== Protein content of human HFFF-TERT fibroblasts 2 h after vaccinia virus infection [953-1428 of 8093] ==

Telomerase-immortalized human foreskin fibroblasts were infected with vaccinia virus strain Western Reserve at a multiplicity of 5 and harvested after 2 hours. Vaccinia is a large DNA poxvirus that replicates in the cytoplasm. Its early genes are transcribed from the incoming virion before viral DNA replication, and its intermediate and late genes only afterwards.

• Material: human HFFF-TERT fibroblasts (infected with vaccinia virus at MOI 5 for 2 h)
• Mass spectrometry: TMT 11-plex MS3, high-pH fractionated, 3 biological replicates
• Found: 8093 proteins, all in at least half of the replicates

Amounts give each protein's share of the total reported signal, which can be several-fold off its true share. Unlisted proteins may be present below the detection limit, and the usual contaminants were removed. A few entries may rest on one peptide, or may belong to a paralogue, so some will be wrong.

DnaJ homolog subfamily C member 7 (DNAJC7): 0.024%; Rab GTPase-binding effector protein 1 (RABEP1): 0.024%; Chromosome-associated kinesin KIF4A (KIF4A): 0.024%; Protein O-GlcNAcase (OGA): 0.024%; DnaJ homolog subfamily A member 2 (DNAJA2): 0.024%; Heterogeneous nuclear ribonucleoprotein A/B (HNRNPAB): 0.024%; Eukaryotic translation initiation factor 3 subunit J (EIF3J): 0.024%; Small ribosomal subunit protein eS21 (RPS21): 0.024%; 26S proteasome non-ATPase regulatory subunit 13 (PSMD13): 0.024%; Hippocalcin-like protein 1 (HPCAL1): 0.024%.
Ankyrin repeat and LEM domain-containing protein 2 (ANKLE2): 0.024%; RNA-binding protein 28 (RBM28): 0.024%; COP9 signalosome complex subunit 4 (COPS4): 0.024%; E3 ubiquitin/ISG15 ligase TRIM25 (TRIM25): 0.024%; Calpain small subunit 1 (CAPNS1): 0.024%; Synaptic vesicle membrane protein VAT-1 homolog (VAT1): 0.024%; Ribosome quality control complex subunit NEMF (NEMF): 0.024%; Lysine-specific demethylase 3B (KDM3B): 0.024%; DCC-interacting protein 13-beta (APPL2): 0.024%; Beta-hexosaminidase subunit beta (HEXB): 0.024%.
Glycogen phosphorylase, liver form (PYGL): 0.024%; Electron transfer flavoprotein subunit alpha, mitochondrial (ETFA): 0.024%; Microtubule-associated protein RP/EB family member 1 (MAPRE1): 0.024%; Dipeptidyl peptidase 3 (DPP3): 0.024%; Zinc finger CCCH domain-containing protein 15 (ZC3H15): 0.024%; Integrin alpha-5 (ITGA5): 0.024%; Acetyl-CoA acetyltransferase, mitochondrial (ACAT1): 0.024%; Probable ATP-dependent RNA helicase DDX27 (DDX27): 0.024%; E3 ubiquitin-protein ligase TRIP12 (TRIP12): 0.024%; Torsin-1A-interacting protein 1 (TOR1AIP1): 0.024%.
Bifunctional 3'-phosphoadenosine 5'-phosphosulfate synthase 1 (PAPSS1): 0.024%; Trans-Golgi network integral membrane protein 2 (TGOLN2): 0.024%; AMP deaminase 2 (AMPD2): 0.024%; Tumor protein D54 (TPD52L2): 0.024%; Cell surface glycoprotein MUC18 (MCAM): 0.024%; GTP-binding protein 4 (GTPBP4): 0.024%; Peroxiredoxin-4 (PRDX4): 0.024%; S-adenosylmethionine synthase isoform type-2 (MAT2A): 0.024%; Acetyl-CoA carboxylase 1 (ACACA): 0.024%; Protein kinase C and casein kinase substrate in neurons protein 2 (PACSIN2): 0.024%.
SAFB-like transcription modulator (SLTM): 0.024%; Succinate--CoA ligase [GDP-forming] subunit beta, mitochondrial (SUCLG2): 0.024%; Serine/threonine-protein kinase mTOR (MTOR): 0.024%; Proteasome subunit beta type-5 (PSMB5): 0.024%; Activated RNA polymerase II transcriptional coactivator p15 (SUB1): 0.024%; THO complex subunit 2 (THOC2): 0.024%; Isoleucine--tRNA ligase, mitochondrial (IARS2): 0.024%; Flotillin-1 (FLOT1): 0.024%; WASH complex subunit 5 (WASHC5): 0.024%; F-actin-capping protein subunit alpha-1 (CAPZA1): 0.024%.
Large ribosomal subunit protein eL29 (RPL29): 0.024%; Endoplasmic reticulum transmembrane helix translocase (ATP13A1): 0.024%; DNA-directed RNA polymerase II subunit RPB2 (POLR2B): 0.024%; Secernin-1 (SCRN1): 0.024%; Scaffold attachment factor B1 (SAFB): 0.024%; RNA transcription, translation and transport factor protein (RTRAF): 0.024%; Ubiquitin carboxyl-terminal hydrolase 47 (USP47): 0.024%; Putative histone H2B type 2-C (H2BC20P): 0.023%; ATP-dependent 6-phosphofructokinase, muscle type (PFKM): 0.023%; 17S U2 SnRNP complex component HTATSF1 (HTATSF1): 0.023%.
Superoxide dismutase [Cu-Zn] (SOD1): 0.023%; Cytoplasmic dynein 1 intermediate chain 2 (DYNC1I2): 0.023%; Signal transducer and activator of transcription 3 (STAT3): 0.023%; Peptidyl-prolyl cis-trans isomerase D (PPID): 0.023%; Eukaryotic initiation factor 4A-III (EIF4A3): 0.023%; Protein TFG (TFG): 0.023%; Supervillin (SVIL): 0.023%; Protein PRRC1 (PRRC1): 0.023%; DnaJ homolog subfamily B member 1 (DNAJB1): 0.023%; High mobility group protein B2 (HMGB2): 0.023%.
Double-stranded RNA-binding protein Staufen homolog 1 (STAU1): 0.023%; Tyrosine-protein phosphatase non-receptor type 23 (PTPN23): 0.023%; Glycylpeptide N-tetradecanoyltransferase 1 (NMT1): 0.023%; Rho GTPase-activating protein 17 (ARHGAP17): 0.023%; Protein CDV3 homolog (CDV3): 0.023%; Rabankyrin-5 (ANKFY1): 0.023%; [F-actin]-monooxygenase MICAL3 (MICAL3): 0.023%; Core histone macro-H2A.1 (MACROH2A1): 0.023%; ER membrane protein complex subunit 1 (EMC1): 0.023%; Nucleolar and coiled-body phosphoprotein 1 (NOLC1): 0.023%.
UDP-N-acetylglucosamine--peptide N-acetylglucosaminyltransferase 110 kDa subunit (OGT): 0.023%; Succinate--CoA ligase [ADP-forming] subunit beta, mitochondrial (SUCLA2): 0.023%; Neuron navigator 1 (NAV1): 0.023%; ATP-dependent RNA helicase DHX29 (DHX29): 0.023%; Cullin-2 (CUL2): 0.023%; U2 snRNP-associated SURP motif-containing protein (U2SURP): 0.023%; H/ACA ribonucleoprotein complex subunit DKC1 (DKC1): 0.023%; Small ribosomal subunit protein uS11 (RPS14): 0.023%; Transcription elongation factor SPT6 (SUPT6H): 0.023%; Kinesin-like protein KIF11 (KIF11): 0.023%.
Adenylosuccinate lyase (ADSL): 0.023%; Large ribosomal subunit protein eL28 (RPL28): 0.023%; HLA class I histocompatibility antigen, A alpha chain (HLA-A): 0.023%; Citron Rho-interacting kinase (CIT): 0.023%; Alpha-parvin (PARVA): 0.023%; PAT complex subunit CCDC47 (CCDC47): 0.023%; Leucine-rich repeat flightless-interacting protein 2 (LRRFIP2): 0.023%; Phosphoribosylformylglycinamidine synthase (PFAS): 0.023%; Double-strand break repair protein MRE11 (MRE11): 0.023%; Pre-mRNA-processing factor 19 (PRPF19): 0.023%.
Proteasome subunit alpha type-3 (PSMA3): 0.023%; Intersectin-1 (ITSN1): 0.023%; Peroxiredoxin-2 (PRDX2): 0.023%; Centromere/kinetochore protein zw10 homolog (ZW10): 0.023%; UV excision repair protein RAD23 homolog B (RAD23B): 0.023%; Cullin-5 (CUL5): 0.023%; Calcium/calmodulin-dependent protein kinase type II subunit delta (CAMK2D): 0.022%; Ubiquitin carboxyl-terminal hydrolase 15 (USP15): 0.022%; Polymerase delta-interacting protein 3 (POLDIP3): 0.022%; [F-actin]-monooxygenase MICAL1 (MICAL1): 0.022%.
Alkyldihydroxyacetonephosphate synthase, peroxisomal (AGPS): 0.022%; Protein unc-45 homolog A (UNC45A): 0.022%; Long-chain-fatty-acid--CoA ligase 4 (ACSL4): 0.022%; CLIP-associating protein 2 (CLASP2): 0.022%; Retinoblastoma-associated protein (RB1): 0.022%; Dynamin-2 (DNM2): 0.022%; Girdin (CCDC88A): 0.022%; Heat shock protein 75 kDa, mitochondrial (TRAP1): 0.022%; Hydroxysteroid dehydrogenase-like protein 2 (HSDL2): 0.022%; Epiplakin (EPPK1): 0.022%.
Sulfide:quinone oxidoreductase, mitochondrial (SQOR): 0.022%; Tyrosine-protein phosphatase non-receptor type 13 (PTPN13): 0.022%; Sickle tail protein homolog (KIAA1217): 0.022%; 5'-3' exoribonuclease 1 (XRN1): 0.022%; AP-2 complex subunit alpha-2 (AP2A2): 0.022%; Prothymosin alpha (PTMA): 0.022%; Spermine synthase (SMS): 0.022%; Protein S100-A4 (S100A4): 0.022%; EMILIN-1 (EMILIN1): 0.022%; Guanine nucleotide-binding protein G(i) subunit alpha-2 (GNAI2): 0.022%.
Prostaglandin G/H synthase 1 (PTGS1): 0.022%; TAR DNA-binding protein 43 (TARDBP): 0.022%; Pumilio homolog 1 (PUM1): 0.022%; 26S proteasome non-ATPase regulatory subunit 4 (PSMD4): 0.022%; U3 small nucleolar RNA-associated protein 14 homolog A (UTP14A): 0.022%; NADH-ubiquinone oxidoreductase 75 kDa subunit, mitochondrial (NDUFS1): 0.022%; Enoyl-CoA delta isomerase 2 (ECI2): 0.022%; Lysosomal protective protein (CTSA): 0.022%; Vacuolar protein sorting-associated protein 4B (VPS4B): 0.022%; ATPase family gene 2 protein homolog A (AFG2A): 0.022%.
Enhancer of mRNA-decapping protein 4 (EDC4): 0.022%; Oligoribonuclease, mitochondrial (REXO2): 0.022%; Rho-related GTP-binding protein RhoC (RHOC): 0.022%; Reticulocalbin-2 (RCN2): 0.022%; NBAS subunit of NRZ tethering complex (NBAS): 0.022%; Raftlin (RFTN1): 0.022%; Fibronectin type-III domain-containing protein 3A (FNDC3A): 0.022%; Cytochrome b-c1 complex subunit 2, mitochondrial (UQCRC2): 0.022%; Small subunit processome component 20 homolog (UTP20): 0.022%; Macrophage-capping protein (CAPG): 0.022%.
Delta-1-pyrroline-5-carboxylate dehydrogenase, mitochondrial (ALDH4A1): 0.022%; Serine palmitoyltransferase 1 (SPTLC1): 0.022%; Clathrin interactor 1 (CLINT1): 0.022%; 28S rRNA (cytosine(4447)-C(5))-methyltransferase (NOP2): 0.022%; Proteasomal ubiquitin receptor ADRM1 (ADRM1): 0.022%; Apoptosis inhibitor 5 (API5): 0.022%; High mobility group protein B3 (HMGB3): 0.022%; Transmembrane emp24 domain-containing protein 2 (TMED2): 0.022%; Malignant T-cell-amplified sequence 1 (MCTS1): 0.022%; Large ribosomal subunit protein eL15 (RPL15): 0.022%.
Coiled-coil and C2 domain-containing protein 1A (CC2D1A): 0.022%; Peptidyl-prolyl cis-trans isomerase FKBP7 (FKBP7): 0.022%; Protein DEK (DEK): 0.021%; Dedicator of cytokinesis protein 11 (DOCK11): 0.021%; Protein polybromo-1 (PBRM1): 0.021%; Nucleosome-remodeling factor subunit BPTF (BPTF): 0.021%; Succinate--CoA ligase [ADP/GDP-forming] subunit alpha, mitochondrial (SUCLG1): 0.021%; Cytochrome c oxidase subunit 4 isoform 1, mitochondrial (COX4I1): 0.021%; Myeloid-derived growth factor (MYDGF): 0.021%; Luc7-like protein 3 (LUC7L3): 0.021%.
Nipped-B-like protein (NIPBL): 0.021%; Ras-associated and pleckstrin homology domains-containing protein 1 (RAPH1): 0.021%; Tubulin-specific chaperone A (TBCA): 0.021%; ADP-ribosylation factor GTPase-activating protein 3 (ARFGAP3): 0.021%; Sorting nexin-3 (SNX3): 0.021%; Pericentriolar material 1 protein (PCM1): 0.021%; Glutathione reductase, mitochondrial (GSR): 0.021%; Ubiquitin carboxyl-terminal hydrolase 10 (USP10): 0.021%; Carnitine O-palmitoyltransferase 1, liver isoform (CPT1A): 0.021%; 28 kDa heat- and acid-stable phosphoprotein (PDAP1): 0.021%.
Non-selective voltage-gated ion channel VDAC3 (VDAC3): 0.021%; Alpha-2-macroglobulin receptor-associated protein (LRPAP1): 0.021%; Kinetochore protein NDC80 homolog (NDC80): 0.021%; Transducin beta-like protein 2 (TBL2): 0.021%; Exportin-5 (XPO5): 0.021%; E3 ubiquitin-protein ligase BRE1B (RNF40): 0.021%; Integrin alpha-4 (ITGA4): 0.021%; Phosphatidylinositol 3,4,5-trisphosphate 5-phosphatase 2 (INPPL1): 0.021%; N-terminal kinase-like protein (SCYL1): 0.021%; Lactoylglutathione lyase (GLO1): 0.021%.
Ubiquitin-like protein NEDD8 (NEDD8): 0.021%; Mitochondrial inner membrane m-AAA protease component AFG3L2 (AFG3L2): 0.021%; Phosphatidylethanolamine-binding protein 1 (PEBP1): 0.021%; Acyl-coenzyme A thioesterase 9, mitochondrial (ACOT9): 0.021%; UDP-N-acetylhexosamine pyrophosphorylase (UAP1): 0.021%; WD repeat and HMG-box DNA-binding protein 1 (WDHD1): 0.021%; 1-phosphatidylinositol 4,5-bisphosphate phosphodiesterase beta-3 (PLCB3): 0.021%; Dedicator of cytokinesis protein 1 (DOCK1): 0.021%; Cysteine and histidine-rich domain-containing protein 1 (CHORDC1): 0.021%; Ubiquitin-conjugating enzyme E2 variant 1 (UBE2V1): 0.021%.
ATP synthase peripheral stalk subunit b, mitochondrial (ATP5PB): 0.021%; Mitotic checkpoint protein BUB3 (BUB3): 0.021%; Exocyst complex component 7 (EXOC7): 0.021%; Serine/threonine-protein kinase Nek7 (NEK7): 0.021%; Ubiquitin carboxyl-terminal hydrolase 8 (USP8): 0.021%; Endoplasmic reticulum resident protein 44 (ERP44): 0.021%; Ankyrin repeat and KH domain-containing protein 1 (ANKHD1): 0.021%; Thyroid receptor-interacting protein 6 (TRIP6): 0.021%; FMR1-interacting protein NUFIP2 (NUFIP2): 0.021%; KIF-binding protein (KIFBP): 0.021%.
Splicing factor 1 (SF1): 0.021%; Stomatin (STOM): 0.021%; Small ribosomal subunit protein uS10 (RPS20): 0.021%; Large ribosomal subunit protein eL14 (RPL14): 0.021%; Nidogen-2 (NID2): 0.021%; Protein Hook homolog 3 (HOOK3): 0.021%; Small ribosomal subunit protein eS24 (RPS24): 0.021%; Activity-dependent neuroprotector homeobox protein (ADNP): 0.021%; Transcription elongation factor A protein-like 3 (TCEAL3): 0.021%; Histone deacetylase 2 (HDAC2): 0.021%.
RRP12-like protein (RRP12): 0.021%; LIM and calponin homology domains-containing protein 1 (LIMCH1): 0.021%; DNA ligase 3 (LIG3): 0.021%; Serine/threonine-protein phosphatase 5 (PPP5C): 0.021%; ADP/ATP translocase 1 (SLC25A4): 0.021%; F-actin-capping protein subunit alpha-2 (CAPZA2): 0.021%; Nucleoporin p54 (NUP54): 0.021%; Insulin-like growth factor-binding protein 7 (IGFBP7): 0.021%; NADP-dependent malic enzyme (ME1): 0.021%; Pleckstrin homology-like domain family B member 2 (PHLDB2): 0.021%.
Proteasome subunit beta type-1 (PSMB1): 0.021%; Transmembrane emp24 domain-containing protein 9 (TMED9): 0.021%; Dynamin-like GTPase OPA1, mitochondrial (OPA1): 0.021%; Brefeldin A-inhibited guanine nucleotide-exchange protein 1 (ARFGEF1): 0.021%; EH domain-containing protein 3 (EHD3): 0.021%; Golgi integral membrane protein 4 (GOLIM4): 0.021%; RNA-binding protein 3 (RBM3): 0.021%; Histone H2A type 2-A (H2AC18): 0.02%; Acylamino-acid-releasing enzyme (APEH): 0.02%; Ras-related protein Rab-5C (RAB5C): 0.02%.
Large ribosomal subunit protein eL19 (RPL19): 0.02%; Msx2-interacting protein (SPEN): 0.02%; Afadin (AFDN): 0.02%; Tyrosine-protein phosphatase non-receptor type 12 (PTPN12): 0.02%; Cytoplasmic dynein 1 light intermediate chain 2 (DYNC1LI2): 0.02%; Disintegrin and metalloproteinase domain-containing protein 9 (ADAM9): 0.02%; SUN domain-containing protein 2 (SUN2): 0.02%; Thimet oligopeptidase (THOP1): 0.02%; Electron transfer flavoprotein subunit beta (ETFB): 0.02%; Kinesin-like protein KIF23 (KIF23): 0.02%.
RNA-binding protein 10 (RBM10): 0.02%; Adipocyte plasma membrane-associated protein (APMAP): 0.02%; Ribosome maturation protein SBDS (SBDS): 0.02%; E3 ubiquitin-protein ligase UHRF1 (UHRF1): 0.02%; Vacuolar protein sorting-associated protein 26A (VPS26A): 0.02%; NF-X1-type zinc finger protein NFXL1 (NFXL1): 0.02%; Ras GTPase-activating protein-binding protein 2 (G3BP2): 0.02%; Flap endonuclease 1 (FEN1): 0.02%; Protein bicaudal D homolog 2 (BICD2): 0.02%; Sorting nexin-1 (SNX1): 0.02%.
CD2-associated protein (CD2AP): 0.02%; Nascent polypeptide-associated complex subunit alpha, muscle-specific form (NACA): 0.02%; Transcription elongation factor A protein 1 (TCEA1): 0.02%; Rac GTPase-activating protein 1 (RACGAP1): 0.02%; Zinc finger CCCH domain-containing protein 18 (ZC3H18): 0.02%; Copine-3 (CPNE3): 0.02%; Catechol O-methyltransferase (COMT): 0.02%; E3 ubiquitin-protein ligase listerin (LTN1): 0.02%; Thrombospondin-2 (THBS2): 0.02%; Dihydrolipoyllysine-residue succinyltransferase component of 2-oxoglutarate dehydrogenase complex, mitochondrial (DLST): 0.02%.
Rho GTPase-activating protein 18 (ARHGAP18): 0.02%; Protein PML (PML): 0.02%; Apoptosis-inducing factor 1, mitochondrial (AIFM1): 0.02%; Polypyrimidine tract-binding protein 1 (PTBP1): 0.02%; Rho guanine nucleotide exchange factor 12 (ARHGEF12): 0.02%; 2',3'-cyclic-nucleotide 3'-phosphodiesterase (CNP): 0.02%; Nuclear pore complex protein Nup205 (NUP205): 0.02%; SAP domain-containing ribonucleoprotein (SARNP): 0.02%; Aminoacyl tRNA synthase complex-interacting multifunctional protein 2 (AIMP2): 0.02%; Aspartate aminotransferase, cytoplasmic (GOT1): 0.02%.
La-related protein 7 (LARP7): 0.02%; Mitotic spindle assembly checkpoint protein MAD1 (MAD1L1): 0.02%; Synaptobrevin homolog YKT6 (YKT6): 0.02%; Medium-chain specific acyl-CoA dehydrogenase, mitochondrial (ACADM): 0.02%; Thioredoxin-dependent peroxide reductase, mitochondrial (PRDX3): 0.02%; EH domain-binding protein 1-like protein 1 (EHBP1L1): 0.02%; Nucleosome assembly protein 1-like 4 (NAP1L4): 0.02%; STE20/SPS1-related proline-alanine-rich protein kinase (STK39): 0.02%; Adenylyl cyclase-associated protein 2 (CAP2): 0.02%; Myosin light chain 6B (MYL6B): 0.02%.
Large ribosomal subunit protein uL24 (RPL26): 0.02%; High mobility group protein HMG-I/HMG-Y (HMGA1): 0.02%; Leucine-rich repeat-containing protein 47 (LRRC47): 0.02%; WD repeat-containing protein 11 (WDR11): 0.02%; 5'-AMP-activated protein kinase catalytic subunit alpha-1 (PRKAA1): 0.02%; Vesicle-associated membrane protein-associated protein B/C (VAPB): 0.02%; Serine/threonine-protein kinase TAO1 (TAOK1): 0.02%; Cysteine-rich motor neuron 1 protein (CRIM1): 0.02%; Dynactin subunit 2 (DCTN2): 0.02%; Endoplasmic reticulum aminopeptidase 1 (ERAP1): 0.02%.
KN motif and ankyrin repeat domain-containing protein 2 (KANK2): 0.02%; Aggrecan core protein (ACAN): 0.02%; Ribosome biogenesis regulatory protein homolog (RRS1): 0.02%; MKI67 FHA domain-interacting nucleolar phosphoprotein (NIFK): 0.02%; Clathrin light chain B (CLTB): 0.02%; Elongation factor-like GTPase 1 (EFL1): 0.02%; Pericentrin (PCNT): 0.02%; TATA element modulatory factor (TMF1): 0.02%; Zinc finger CCCH domain-containing protein 7B (ZC3H7B): 0.02%; ADP/ATP translocase 2 (SLC25A5): 0.019%.
Inner nuclear membrane protein Man1 (LEMD3): 0.019%; Cdc42-interacting protein 4 (TRIP10): 0.019%; Cohesin subunit SA-2 (STAG2): 0.019%; Importin subunit alpha-5 (KPNA1): 0.019%; Large ribosomal subunit protein uL15 (RPL27A): 0.019%; Protein Red (IK): 0.019%; DNA repair nuclease/redox regulator APEX1 (APEX1): 0.019%; ATPase GET3 (GET3): 0.019%; Carbonyl reductase [NADPH] 3 (CBR3): 0.019%; Guanine nucleotide-binding protein G(I)/G(S)/G(T) subunit beta-2 (GNB2): 0.019%.
Charged multivesicular body protein 2a (CHMP2A): 0.019%; Ubiquitin thioesterase OTUB1 (OTUB1): 0.019%; Cell division control protein 42 homolog (CDC42): 0.019%; Serine/arginine-rich splicing factor 4 (SRSF4): 0.019%; Beta-2-syntrophin (SNTB2): 0.019%; U4/U6 small nuclear ribonucleoprotein Prp4 (PRPF4): 0.019%; Myc box-dependent-interacting protein 1 (BIN1): 0.019%; CD109 antigen (CD109): 0.019%; Coronin-1B (CORO1B): 0.019%; Glutathione synthetase (GSS): 0.019%.
Zinc finger Ran-binding domain-containing protein 2 (ZRANB2): 0.019%; Exportin-T (XPOT): 0.019%; RNA-binding protein FXR2 (FXR2): 0.019%; Tubulin beta-1 chain (TUBB1): 0.019%; Small ribosomal subunit protein eS28 (RPS28): 0.019%; Replication factor C subunit 1 (RFC1): 0.019%; Spartin (SPART): 0.019%; Mitochondrial proton/calcium exchanger protein (LETM1): 0.019%; Stathmin (STMN1): 0.019%; Protein FAM114A2 (FAM114A2): 0.019%.
Kinesin heavy chain isoform 5A (KIF5A): 0.019%; Breast cancer anti-estrogen resistance protein 1 (BCAR1): 0.019%; Bifunctional methylenetetrahydrofolate dehydrogenase/cyclohydrolase, mitochondrial (MTHFD2): 0.019%; Dual specificity mitogen-activated protein kinase kinase 2 (MAP2K2): 0.019%; Beta-1-syntrophin (SNTB1): 0.019%; Rho guanine nucleotide exchange factor 1 (ARHGEF1): 0.019%; RNA-binding protein 39 (RBM39): 0.019%; Neurogenic locus notch homolog protein 2 (NOTCH2): 0.019%; Exosome complex exonuclease RRP44 (DIS3): 0.019%; Cadherin-11 (CDH11): 0.019%.
Kinetochore-associated protein 1 (KNTC1): 0.019%; SPARC (SPARC): 0.019%; Tyrosine-protein phosphatase non-receptor type 1 (PTPN1): 0.019%; Galectin-3 (LGALS3): 0.019%; Mitochondrial import inner membrane translocase subunit TIM44 (TIMM44): 0.019%; ERO1-like protein alpha (ERO1A): 0.019%; Eukaryotic translation initiation factor 4H (EIF4H): 0.019%; Elongator complex protein 1 (ELP1): 0.019%; Branched-chain-amino-acid aminotransferase, cytosolic (BCAT1): 0.019%; Calmodulin-regulated spectrin-associated protein 2 (CAMSAP2): 0.019%.
Protein SCAF11 (SCAF11): 0.019%; Myopalladin (MYPN): 0.019%; NADH-cytochrome b5 reductase 3 (CYB5R3): 0.019%; UBX domain-containing protein 4 (UBXN4): 0.019%; cAMP-dependent protein kinase type II-alpha regulatory subunit (PRKAR2A): 0.019%; Serine/threonine-protein kinase N2 (PKN2): 0.019%; Golgin subfamily A member 5 (GOLGA5): 0.019%; Ran-specific GTPase-activating protein (RANBP1): 0.019%; Acidic leucine-rich nuclear phosphoprotein 32 family member B (ANP32B): 0.019%; Deoxyribose-phosphate aldolase (DERA): 0.019%.
Adenylosuccinate synthetase isozyme 2 (ADSS2): 0.019%; Testin (TES): 0.019%; RNA polymerase II-associated protein 3 (RPAP3): 0.019%; Protein NDRG1 (NDRG1): 0.019%; MICOS complex subunit MIC19 (CHCHD3): 0.019%; Fibronectin type III domain-containing protein 3B (FNDC3B): 0.019%; Transmembrane protein 214 (TMEM214): 0.019%; DnaJ homolog subfamily B member 4 (DNAJB4): 0.019%; U1 small nuclear ribonucleoprotein A (SNRPA): 0.019%; Insulin-like growth factor 2 mRNA-binding protein 1 (IGF2BP1): 0.019%.
Midasin (MDN1): 0.019%; Enoyl-CoA hydratase, mitochondrial (ECHS1): 0.019%; 26S proteasome non-ATPase regulatory subunit 14 (PSMD14): 0.019%; AP-1 complex subunit beta-1 (AP1B1): 0.019%; Scaffold attachment factor B2 (SAFB2): 0.019%; B-cell receptor-associated protein 29 (BCAP29): 0.018%; Plexin-A1 (PLXNA1): 0.018%; Serine/arginine repetitive matrix protein 1 (SRRM1): 0.018%; Succinate dehydrogenase [ubiquinone] iron-sulfur subunit, mitochondrial (SDHB): 0.018%; Small ribosomal subunit protein eS25 (RPS25): 0.018%.
Dedicator of cytokinesis protein 5 (DOCK5): 0.018%; E3 ubiquitin-protein ligase UBR5 (UBR5): 0.018%; Tubulin-specific chaperone E (TBCE): 0.018%; Gamma-adducin (ADD3): 0.018%; Microtubule cross-linking factor 1 (MTCL1): 0.018%; Arf-GAP with coiled-coil, ANK repeat and PH domain-containing protein 2 (ACAP2): 0.018%; Integrin alpha-2 (ITGA2): 0.018%; Small ribosomal subunit protein eS4, Y isoform 1 (RPS4Y1): 0.018%; SR-related and CTD-associated factor 4 (SCAF4): 0.018%; Y-box-binding protein 3 (YBX3): 0.018%.
Sorcin (SRI): 0.018%; Transformer-2 protein homolog beta (TRA2B): 0.018%; Uridine 5'-monophosphate synthase (UMPS): 0.018%; Tight junction protein 2 (TJP2): 0.018%; Very large A-kinase anchor protein (CRYBG3): 0.018%; CCAAT/enhancer-binding protein zeta (CEBPZ): 0.018%; Extended synaptotagmin-2 (ESYT2): 0.018%; Chromobox protein homolog 5 (CBX5): 0.018%; Nucleoporin NUP188 (NUP188): 0.018%; F-actin-uncapping protein LRRC16A (CARMIL1): 0.018%.
Protein kinase C delta type (PRKCD): 0.018%; Bromodomain-containing protein 4 (BRD4): 0.018%; Pre-mRNA-processing factor 40 homolog A (PRPF40A): 0.018%; PC4 and SFRS1-interacting protein (PSIP1): 0.018%; Importin-9 (IPO9): 0.018%; cAMP-dependent protein kinase catalytic subunit alpha (PRKACA): 0.018%; GRIP1-associated protein 1 (GRIPAP1): 0.018%; Rho guanine nucleotide exchange factor 10 (ARHGEF10): 0.018%; Condensin complex subunit 2 (NCAPH): 0.018%; N-alpha-acetyltransferase 10 (NAA10): 0.018%.
Splicing factor U2AF 65 kDa subunit (U2AF2): 0.018%; Large ribosomal subunit protein uL5 (RPL11): 0.018%; Superkiller complex protein 2 (SKIC2): 0.018%; Exocyst complex component 2 (EXOC2): 0.018%; Transmembrane protein 263 (TMEM263): 0.018%; Small ribosomal subunit protein uS19 (RPS15): 0.018%; Adenosylhomocysteinase 3 (AHCYL2): 0.018%; Small ribosomal subunit protein eS26 (RPS26): 0.018%; Serine/arginine-rich splicing factor 2 (SRSF2): 0.018%; SAM and SH3 domain-containing protein 1 (SASH1): 0.018%.
COP9 signalosome complex subunit 5 (COPS5): 0.018%; Alpha-ketoglutarate-dependent dioxygenase FTO (FTO): 0.018%; Dynein light chain 1, cytoplasmic (DYNLL1): 0.018%; CTTNBP2 N-terminal-like protein (CTTNBP2NL): 0.018%; Rho GTPase-activating protein 5 (ARHGAP5): 0.018%; Multidrug resistance-associated protein 1 (ABCC1): 0.018%; Cyclin-G-associated kinase (GAK): 0.018%; Kinesin-like protein KIF2A (KIF2A): 0.018%; Methionine synthase (MTR): 0.018%; Ras-related protein Rap-1b (RAP1B): 0.018%.
Anoctamin-10 (ANO10): 0.018%; Cytoplasmic FMR1-interacting protein 1 (CYFIP1): 0.018%; CDKN2A-interacting protein (CDKN2AIP): 0.018%; Exocyst complex component 4 (EXOC4): 0.018%; Small nuclear ribonucleoprotein-associated proteins B and B' (SNRPB): 0.018%; Delta(3,5)-Delta(2,4)-dienoyl-CoA isomerase, mitochondrial (ECH1): 0.018%; Prolyl endopeptidase FAP (FAP): 0.018%; cAMP-dependent protein kinase type I-alpha regulatory subunit (PRKAR1A): 0.018%; General transcription factor 3C polypeptide 1 (GTF3C1): 0.018%; Exocyst complex component 5 (EXOC5): 0.018%.
Na(+)/H(+) exchange regulatory cofactor NHE-RF1 (NHERF1): 0.018%; Ornithine aminotransferase, mitochondrial (OAT): 0.018%; Serine/threonine-protein phosphatase 2A 56 kDa regulatory subunit delta isoform (PPP2R5D): 0.018%; Peptidyl-prolyl cis-trans isomerase FKBP3 (FKBP3): 0.018%; Protein mono-ADP-ribosyltransferase PARP14 (PARP14): 0.018%; Transcriptional repressor CTCF (CTCF): 0.018%; ATP-dependent RNA helicase DDX42 (DDX42): 0.018%; SH3 domain-containing kinase-binding protein 1 (SH3KBP1): 0.018%; Small glutamine-rich tetratricopeptide repeat-containing protein alpha (SGTA): 0.018%; Integrin beta-3 (ITGB3): 0.018%.
Cytoplasmic FMR1-interacting protein 2 (CYFIP2): 0.018%; Voltage-dependent calcium channel subunit alpha-2/delta-1 (CACNA2D1): 0.018%; EF-hand domain-containing protein D2 (EFHD2): 0.018%; Intercellular adhesion molecule 1 (ICAM1): 0.018%; Carboxypeptidase D (CPD): 0.018%; Rho guanine nucleotide exchange factor 17 (ARHGEF17): 0.018%; Beta-centractin (ACTR1B): 0.018%; Pyruvate dehydrogenase E1 component subunit beta, mitochondrial (PDHB): 0.018%; Mitochondrial import receptor subunit TOM34 (TOMM34): 0.018%; Helicase MOV-10 (MOV10): 0.018%.
ATP synthase peripheral stalk subunit d, mitochondrial (ATP5PD): 0.018%; Mitogen-activated protein kinase 1 (MAPK1): 0.017%; Eukaryotic translation initiation factor 3 subunit F (EIF3F): 0.017%; ATP-binding cassette sub-family D member 3 (ABCD3): 0.017%; Adenosine kinase (ADK): 0.017%; Zinc finger CCCH domain-containing protein 14 (ZC3H14): 0.017%.